## Plasmodium falciparum nuclear proteins captured by a penta-acetylated histone H2B.Z tail peptide

H2B.Z is a histone variant which, together with H2A.Z, marks intergenic regions in P. falciparum euchromatin. Biotinylated H2B.Z tail peptides acetylated at lysines 3, 8, 13, 14 and 18 were incubated with native nuclear extract from mixed asexual blood-stage parasites. What they captured was compared with the capture by unmodified H2B.Z peptide.

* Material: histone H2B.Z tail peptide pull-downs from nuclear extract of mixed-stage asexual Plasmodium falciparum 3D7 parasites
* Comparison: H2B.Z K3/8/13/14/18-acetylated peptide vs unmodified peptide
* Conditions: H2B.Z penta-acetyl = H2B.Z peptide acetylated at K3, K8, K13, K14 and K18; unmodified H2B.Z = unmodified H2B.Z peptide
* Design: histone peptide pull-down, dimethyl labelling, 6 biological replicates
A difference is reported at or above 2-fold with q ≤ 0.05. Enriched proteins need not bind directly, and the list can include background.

Of 473 proteins compared, 11 were enriched.

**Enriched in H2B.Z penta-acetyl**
PF3D7_1033700 (Bromodomain protein 1): 140x, q=0.001; PF3D7_1212900 (Bromodomain protein 2, putative): 88x, q=0.003; PF3D7_1124300 (Uncharacterized protein): 76x, q=0.0006; PF3D7_1451200 (Uncharacterized protein): 9.1x, q=0.001; PF3D7_0611400 (SWIB/MDM2 domain-containing protein): 3.8x, q=0.02; PF3D7_0306100 (Uncharacterized protein): 3.8x, q=0.004; PF3D7_1225200 (SANT domain-containing protein): 3.8x, q=0.004; PF3D7_1329600 (Uncharacterized protein): 3.4x, q=0.05; PF3D7_0505200 (Actin-like protein, putative): 3.3x, q=0.004; PF3D7_1128000: 3.2x, q=0.01; PF3D7_1007700 (AP2 domain transcription factor AP2-I): 3x, q=0.003.

Bromodomain proteins 1 and 2 and their partner PF3D7_1124300 are by far the most enriched. Components associated with BDP4 are also recruited: a SWIB/MDM2-domain protein, a SANT-domain protein, PF3D7_0306100, PF3D7_1128000 and PF3D7_1329600. So is the ApiAP2 transcription factor AP2-I, which is known to associate with BDP1. The replicates are forward and label-swapped reverse pull-downs in pairs from the same nuclear extract, so the six replicates come from three extracts.